**Protein content of the dorsal dentate gyrus in unstressed adult mice (1 to 184 of 3687)**

The dentate gyrus of the dorsal hippocampus, the region containing tightly packed granule cells that receive input from the entorhinal cortex, was dissected from adult C57BL/6J control mice. These animals stayed in their home cage without swim stress. Proteins were measured by label-free data-independent mass spectrometry.

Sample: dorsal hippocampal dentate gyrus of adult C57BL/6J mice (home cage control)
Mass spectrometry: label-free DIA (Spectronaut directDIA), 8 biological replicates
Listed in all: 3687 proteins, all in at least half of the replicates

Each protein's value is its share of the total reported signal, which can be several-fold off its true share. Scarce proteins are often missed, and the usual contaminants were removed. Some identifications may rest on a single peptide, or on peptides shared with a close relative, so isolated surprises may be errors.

| symbol | accession | protein | share (%) | detected in |
| --- | --- | --- | --- | --- |
| H4c1 | P62806 | Histone H4 | 2 | 8/8 |
| Pkm | P52480 | Pyruvate kinase PKM | 1.7 | 8/8 |
| Atp5f1a | Q03265 | ATP synthase F(1) complex subunit alpha, mitochondrial | 1.6 | 8/8 |
| Camk2a | P11798 | Calcium/calmodulin-dependent protein kinase type II subunit alpha | 1.4 | 8/8 |
| Gapdh | P16858 | Glyceraldehyde-3-phosphate dehydrogenase | 1.4 | 8/8 |
| Ywhaz | P63101 | 14-3-3 protein zeta/delta | 1.2 | 8/8 |
| Dpysl2 | O08553 | Dihydropyrimidinase-related protein 2 | 1.1 | 8/8 |
| Mdh2 | P08249 | Malate dehydrogenase, mitochondrial | 1.1 | 8/8 |
| Atp1b1 | P14094 | Sodium/potassium-transporting ATPase subunit beta-1 | 0.99 | 8/8 |
| Aldoa | P05064 | Fructose-bisphosphate aldolase A | 0.94 | 8/8 |
| Slc25a4 | P48962 | ADP/ATP translocase 1 | 0.9 | 8/8 |
| Atp5f1b | P56480 | ATP synthase F(1) complex catalytic subunit beta, mitochondrial | 0.79 | 8/8 |
| Slc1a2 | P43006 | Excitatory amino acid transporter 2 | 0.78 | 8/8 |
| Mdh1 | P14152 | Malate dehydrogenase, cytoplasmic | 0.78 | 8/8 |
| Nsf | P46460 | Vesicle-fusing ATPase | 0.73 | 8/8 |
| Ckb | Q04447 | Creatine kinase B-type | 0.73 | 8/8 |
| Thy1 | P01831 | Thy-1 membrane glycoprotein | 0.73 | 8/8 |
| Hspa8 | P63017 | Heat shock cognate 71 kDa protein | 0.69 | 8/8 |
| Gnao1 | P18872 | Guanine nucleotide-binding protein G(o) subunit alpha | 0.61 | 8/8 |
| Cltc | Q68FD5 | Clathrin heavy chain 1 | 0.6 | 8/8 |
| Gpm6a | P35802 | Neuronal membrane glycoprotein M6-a | 0.59 | 8/8 |
| Atp1a3 | Q6PIC6 | Sodium/potassium-transporting ATPase subunit alpha-3 | 0.59 | 8/8 |
| Tpi1 | P17751 | Triosephosphate isomerase | 0.57 | 8/8 |
| Eno1 | P17182 | Alpha-enolase | 0.52 | 8/8 |
| Hba | P01942 | Hemoglobin subunit alpha | 0.52 | 8/8 |
| Eno2 | P17183 | Gamma-enolase | 0.5 | 8/8 |
| Syp | Q62277 | Synaptophysin | 0.5 | 8/8 |
| Syn2 | Q64332 | Synapsin-2 | 0.47 | 8/8 |
| Vdac1 | Q60932 | Non-selective voltage-gated ion channel VDAC1 | 0.45 | 8/8 |
| Slc25a5 | P51881 | ADP/ATP translocase 2 | 0.43 | 8/8 |
| Rab3a | P63011 | Ras-related protein Rab-3A | 0.43 | 8/8 |
| Got1 | P05201 | Aspartate aminotransferase, cytoplasmic | 0.43 | 8/8 |
| Tubb5 | P99024 | Tubulin beta-5 chain | 0.42 | 8/8 |
| Gnb1 | P62874 | Guanine nucleotide-binding protein G(I)/G(S)/G(T) subunit beta-1 | 0.42 | 8/8 |
| Plp1 | P60202 | Myelin proteolipid protein | 0.41 | 8/8 |
| Mtco2 | P00405 | Cytochrome c oxidase subunit 2 | 0.4 | 8/8 |
| Tubb4b | P68372 | Tubulin beta-4B chain | 0.4 | 7/8 |
| Cox4i1 | P19783 | Cytochrome c oxidase subunit 4 isoform 1, mitochondrial | 0.4 | 8/8 |
| Syn1 | O88935 | Synapsin-1 | 0.39 | 8/8 |
| Hsp90ab1 | P11499 | Heat shock protein HSP 90-beta | 0.39 | 8/8 |
| Aco2 | Q99KI0 | Aconitate hydratase, mitochondrial | 0.38 | 8/8 |
| Atp1a1 | Q8VDN2 | Sodium/potassium-transporting ATPase subunit alpha-1 | 0.38 | 8/8 |
| Pebp1 | P70296 | Phosphatidylethanolamine-binding protein 1 | 0.37 | 8/8 |
| Pdha1 | P35486 | Pyruvate dehydrogenase E1 component subunit alpha, somatic form, mitochondrial | 0.37 | 8/8 |
| Mbp | P04370 | Myelin basic protein | 0.36 | 8/8 |
| Cs | Q9CZU6 | Citrate synthase, mitochondrial | 0.35 | 8/8 |
| Got2 | P05202 | Aspartate aminotransferase, mitochondrial | 0.35 | 8/8 |
| Ppp3ca | P63328 | Protein phosphatase 3 catalytic subunit alpha | 0.33 | 8/8 |
| Ywhae | P62259 | 14-3-3 protein epsilon | 0.32 | 8/8 |
| Pgam1 | Q9DBJ1 | Phosphoglycerate mutase 1 | 0.31 | 8/8 |
| Atp5po | Q9DB20 | ATP synthase peripheral stalk subunit OSCP, mitochondrial | 0.31 | 8/8 |
| Tubb2a | Q7TMM9 | Tubulin beta-2A chain | 0.31 | 8/8 |
| Ldha | P06151 | L-lactate dehydrogenase A chain | 0.3 | 8/8 |
| Atp6v1a | P50516 | V-type proton ATPase catalytic subunit A | 0.29 | 8/8 |
| Stxbp1 | O08599 | Syntaxin-binding protein 1 | 0.29 | 8/8 |
| Prdx5 | P99029 | Peroxiredoxin-5, mitochondrial | 0.28 | 8/8 |
| Glul | P15105 | Glutamine synthetase | 0.27 | 8/8 |
| Aldoc | P05063 | Fructose-bisphosphate aldolase C | 0.27 | 8/8 |
| Ggt7 | Q99JP7 | Glutathione hydrolase 7 | 0.27 | 8/8 |
| Ppia | P17742 | Peptidyl-prolyl cis-trans isomerase A | 0.27 | 8/8 |
| Ckmt1 | P30275 | Creatine kinase U-type, mitochondrial | 0.27 | 8/8 |
| Idh3a | Q9D6R2 | Isocitrate dehydrogenase [NAD] subunit alpha, mitochondrial | 0.26 | 8/8 |
| Hnrnpa2b1 | O88569 | Heterogeneous nuclear ribonucleoproteins A2/B1 | 0.26 | 8/8 |
| Uchl1 | Q9R0P9 | Ubiquitin carboxyl-terminal hydrolase isozyme L1 | 0.26 | 8/8 |
| Syngr3 | Q8R191 | Synaptogyrin-3 | 0.25 | 8/8 |
| Slc25a3 | Q8VEM8 | Solute carrier family 25 member 3 | 0.25 | 8/8 |
| Hk1 | P17710 | Hexokinase-1 | 0.25 | 8/8 |
| Ncdn | Q9Z0E0 | Neurochondrin | 0.25 | 8/8 |
| Atp1a2 | Q6PIE5 | Sodium/potassium-transporting ATPase subunit alpha-2 | 0.24 | 8/8 |
| Slc1a3 | P56564 | Excitatory amino acid transporter 1 | 0.24 | 8/8 |
| Atp6v0a1 | Q9Z1G4 | V-type proton ATPase 116 kDa subunit a 1 | 0.24 | 8/8 |
| Atp6v1b2 | P62814 | V-type proton ATPase subunit B, brain isoform | 0.23 | 8/8 |
| Gnb2 | P62880 | Guanine nucleotide-binding protein G(I)/G(S)/G(T) subunit beta-2 | 0.23 | 8/8 |
| Atp2b1 | G5E829 | Plasma membrane calcium-transporting ATPase 1 | 0.23 | 8/8 |
| Pgk1 | P09411 | Phosphoglycerate kinase 1 | 0.22 | 8/8 |
| Sptan1 | P16546 | Spectrin alpha chain, non-erythrocytic 1 | 0.22 | 8/8 |
| Ldhb | P16125 | L-lactate dehydrogenase B chain | 0.22 | 8/8 |
| Gpi | P06745 | Glucose-6-phosphate isomerase | 0.21 | 8/8 |
| Cycs | P62897 | Cytochrome c, somatic | 0.21 | 8/8 |
| Tubb4a | Q9D6F9 | Tubulin beta-4A chain | 0.21 | 8/8 |
| Prdx6 | O08709 | Peroxiredoxin-6 | 0.21 | 8/8 |
| Atp6v0d1 | P51863 | V-type proton ATPase subunit d 1 | 0.2 | 8/8 |
| Camk2b | P28652 | Calcium/calmodulin-dependent protein kinase type II subunit beta | 0.2 | 8/8 |
| Ndufa4 | Q62425 | Cytochrome c oxidase subunit NDUFA4 | 0.2 | 8/8 |
| Dnm1 | P39053 | Dynamin-1 | 0.2 | 8/8 |
| Dlat | Q8BMF4 | Dihydrolipoyllysine-residue acetyltransferase component of pyruvate dehydrogenase complex, mitochondrial | 0.19 | 8/8 |
| Atp6v1e1 | P50518 | V-type proton ATPase subunit E 1 | 0.19 | 8/8 |
| Crmp1 | P97427 | Dihydropyrimidinase-related protein 1 | 0.19 | 8/8 |
| Uqcrc1 | Q9CZ13 | Cytochrome b-c1 complex subunit 1, mitochondrial | 0.18 | 8/8 |
| Pfn1 | P62962 | Profilin-1 | 0.18 | 8/8 |
| Vdac2 | Q60930 | Non-selective voltage-gated ion channel VDAC2 | 0.18 | 8/8 |
| Pdhb | Q9D051 | Pyruvate dehydrogenase E1 component subunit beta, mitochondrial | 0.18 | 8/8 |
| Tubb1 | A2AQ07 | Tubulin beta-1 chain | 0.18 | 8/8 |
| Hnrnpk | P61979 | Heterogeneous nuclear ribonucleoprotein K | 0.18 | 8/8 |
| Gfap | P03995 | Glial fibrillary acidic protein | 0.18 | 8/8 |
| Syt1 | P46096 | Synaptotagmin-1 | 0.17 | 8/8 |
| Kiaa1671 | Q8BRV5 | Uncharacterized protein KIAA1671 | 0.17 | 8/8 |
| Syngr1 | O55100 | Synaptogyrin-1 | 0.17 | 8/8 |
| Map2 | P20357 | Microtubule-associated protein 2 | 0.17 | 8/8 |
| Mif | P34884 | Macrophage migration inhibitory factor | 0.17 | 8/8 |
| Atp5f1c | Q91VR2 | ATP synthase F(1) complex subunit gamma, mitochondrial | 0.17 | 8/8 |
| Ywhag | P61982 | 14-3-3 protein gamma | 0.17 | 8/8 |
| Ywhah | P68510 | 14-3-3 protein eta | 0.17 | 8/8 |
| Ppp3r1 | Q63810 | Calcineurin subunit B type 1 | 0.16 | 8/8 |
| Glud1 | P26443 | Glutamate dehydrogenase 1, mitochondrial | 0.16 | 8/8 |
| Cntn1 | P12960 | Contactin-1 | 0.16 | 8/8 |
| Sucla2 | Q9Z2I9 | Succinate--CoA ligase [ADP-forming] subunit beta, mitochondrial | 0.16 | 8/8 |
| Hbb-b1 | P02088 | Hemoglobin subunit beta-1 | 0.16 | 8/8 |
| Cyc1 | Q9D0M3 | Cytochrome c1, heme protein, mitochondrial | 0.16 | 8/8 |
| Atp5me | Q06185 | ATP synthase F(0) complex subunit e, mitochondrial | 0.16 | 8/8 |
| Arpc1a | Q9R0Q6 | Actin-related protein 2/3 complex subunit 1A | 0.16 | 8/8 |
| Icam5 | Q60625 | Intercellular adhesion molecule 5 | 0.16 | 8/8 |
| Gdi1 | P50396 | Rab GDP dissociation inhibitor alpha | 0.16 | 8/8 |
| Prdx2 | Q61171 | Peroxiredoxin-2 | 0.15 | 8/8 |
| Dld | O08749 | Dihydrolipoyl dehydrogenase, mitochondrial | 0.15 | 8/8 |
| Pde1a | Q61481 | Dual specificity calcium/calmodulin-dependent 3',5'-cyclic nucleotide phosphodiesterase 1A | 0.15 | 8/8 |
| Uba1 | Q02053 | Ubiquitin-like modifier-activating enzyme 1 | 0.15 | 8/8 |
| Ywhab | Q9CQV8 | 14-3-3 protein beta/alpha | 0.15 | 8/8 |
| Ncam1 | P13595 | Neural cell adhesion molecule 1 | 0.15 | 8/8 |
| Sv2a | Q9JIS5 | Synaptic vesicle glycoprotein 2A | 0.15 | 8/8 |
| Capzb | P47757 | F-actin-capping protein subunit beta | 0.15 | 8/8 |
| Arpc3 | Q9JM76 | Actin-related protein 2/3 complex subunit 3 | 0.15 | 8/8 |
| Sptbn1 | Q62261 | Spectrin beta chain, non-erythrocytic 1 | 0.15 | 8/8 |
| Hsp90aa1 | P07901 | Heat shock protein HSP 90-alpha | 0.15 | 8/8 |
| Basp1 | Q91XV3 | Brain acid soluble protein 1 | 0.15 | 8/8 |
| Rps2 | P25444 | Small ribosomal subunit protein uS5 | 0.15 | 8/8 |
| Ndufs1 | Q91VD9 | NADH-ubiquinone oxidoreductase 75 kDa subunit, mitochondrial | 0.15 | 8/8 |
| Nutf2 | P61971 | Nuclear transport factor 2 | 0.14 | 8/8 |
| Slc25a12 | Q8BH59 | Electrogenic aspartate/glutamate antiporter SLC25A12, mitochondrial | 0.14 | 8/8 |
| Camk2d | Q6PHZ2 | Calcium/calmodulin-dependent protein kinase type II subunit delta | 0.14 | 8/8 |
| Cox5b | P19536 | Cytochrome c oxidase subunit 5B, mitochondrial | 0.14 | 8/8 |
| Tubb6 | Q922F4 | Tubulin beta-6 chain | 0.14 | 8/8 |
| Stx1b | P61264 | Syntaxin-1B | 0.14 | 8/8 |
| Bcan | Q61361 | Brevican core protein | 0.14 | 8/8 |
| Gstm1 | P10649 | Glutathione S-transferase Mu 1 | 0.13 | 8/8 |
| Pacsin1 | Q61644 | Protein kinase C and casein kinase substrate in neurons protein 1 | 0.13 | 8/8 |
| Actr3 | Q99JY9 | Actin-related protein 3 | 0.13 | 8/8 |
| Vcp | Q01853 | Transitional endoplasmic reticulum ATPase | 0.13 | 8/8 |
| Map1a | Q9QYR6 | Microtubule-associated protein 1A | 0.13 | 8/8 |
| Atp5mf | P56135 | ATP synthase F(0) complex subunit f, mitochondrial | 0.13 | 8/8 |
| Tubb2b | Q9CWF2 | Tubulin beta-2B chain | 0.13 | 6/8 |
| Lsamp | Q8BLK3 | Limbic system-associated membrane protein | 0.13 | 8/8 |
| Wdr1 | O88342 | WD repeat-containing protein 1 | 0.13 | 8/8 |
| Hspd1 | P63038 | 60 kDa heat shock protein, mitochondrial | 0.13 | 8/8 |
| Cnp | P16330 | 2',3'-cyclic-nucleotide 3'-phosphodiesterase | 0.13 | 8/8 |
| Nptn | P97300 | Neuroplastin | 0.13 | 8/8 |
| Ap2b1 | Q9DBG3 | AP-2 complex subunit beta | 0.13 | 8/8 |
| Sncb | Q91ZZ3 | Beta-synuclein | 0.13 | 8/8 |
| Ywhaq | P68254 | 14-3-3 protein theta | 0.12 | 8/8 |
| Mapt | P10637 | Microtubule-associated protein tau | 0.12 | 8/8 |
| Amph | Q7TQF7 | Amphiphysin | 0.12 | 8/8 |
| Cfl1 | P18760 | Cofilin-1 | 0.12 | 8/8 |
| Prdx1 | P35700 | Peroxiredoxin-1 | 0.12 | 8/8 |
| Atp5mg | Q9CPQ8 | ATP synthase F(0) complex subunit g, mitochondrial | 0.12 | 8/8 |
| Crym | O54983 | Ketimine reductase mu-crystallin | 0.12 | 8/8 |
| Septin5 | Q9Z2Q6 | Septin-5 | 0.12 | 8/8 |
| Hspa9 | P38647 | Stress-70 protein, mitochondrial | 0.12 | 8/8 |
| H1-4 | P43274 | Histone H1.4 | 0.12 | 8/8 |
| Capza2 | P47754 | F-actin-capping protein subunit alpha-2 | 0.12 | 8/8 |
| Vdac3 | Q60931 | Non-selective voltage-gated ion channel VDAC3 | 0.12 | 8/8 |
| Syt5 | Q9R0N5 | Synaptotagmin-5 | 0.12 | 8/8 |
| Tppp | Q7TQD2 | Tubulin polymerization-promoting protein | 0.12 | 8/8 |
| Vamp2 | P63044 | Vesicle-associated membrane protein 2 | 0.12 | 8/8 |
| Cox6b1 | P56391 | Cytochrome c oxidase subunit 6B1 | 0.12 | 8/8 |
| Atp5pd | Q9DCX2 | ATP synthase peripheral stalk subunit d, mitochondrial | 0.12 | 8/8 |
| Aldh5a1 | Q8BWF0 | Succinate-semialdehyde dehydrogenase, mitochondrial | 0.12 | 8/8 |
| Vsnl1 | P62761 | Visinin-like protein 1 | 0.11 | 8/8 |
| Ube2n | P61089 | Ubiquitin-conjugating enzyme E2 N | 0.11 | 8/8 |
| Acat1 | Q8QZT1 | Acetyl-CoA acetyltransferase, mitochondrial | 0.11 | 8/8 |
| Tubb3 | Q9ERD7 | Tubulin beta-3 chain | 0.11 | 8/8 |
| Mapk1 | P63085 | Mitogen-activated protein kinase 1 | 0.11 | 8/8 |
| Ap2m1 | P84091 | AP-2 complex subunit mu | 0.11 | 8/8 |
| Napg | Q9CWZ7 | Gamma-soluble NSF attachment protein | 0.11 | 8/8 |
| Add1 | Q9QYC0 | Alpha-adducin | 0.11 | 8/8 |
| Abat | P61922 | 4-aminobutyrate aminotransferase, mitochondrial | 0.11 | 8/8 |
| Ap2a1 | P17426 | AP-2 complex subunit alpha-1 | 0.11 | 8/8 |
| Ak1 | Q9R0Y5 | Adenylate kinase isoenzyme 1 | 0.11 | 8/8 |
| Hspe1 | Q64433 | 10 kDa heat shock protein, mitochondrial | 0.11 | 8/8 |
| Scamp5 | Q9JKD3 | Secretory carrier-associated membrane protein 5 | 0.11 | 8/8 |
| Snap25 | P60879 | Synaptosomal-associated protein 25 | 0.11 | 8/8 |
| Sdha | Q8K2B3 | Succinate dehydrogenase [ubiquinone] flavoprotein subunit, mitochondrial | 0.11 | 8/8 |
| Slc3a2 | P10852 | Amino acid transporter heavy chain SLC3A2 | 0.11 | 8/8 |
| Septin7 | O55131 | Septin-7 | 0.11 | 8/8 |
| Sod1 | P08228 | Superoxide dismutase [Cu-Zn] | 0.11 | 8/8 |

Histone H4 heads the list, consistent with the densely packed granule cell nuclei of this region. Myelin proteolipid protein and myelin basic protein rank well down the list, each below 0.5%. Hemoglobin alpha reflects blood in the dissected tissue.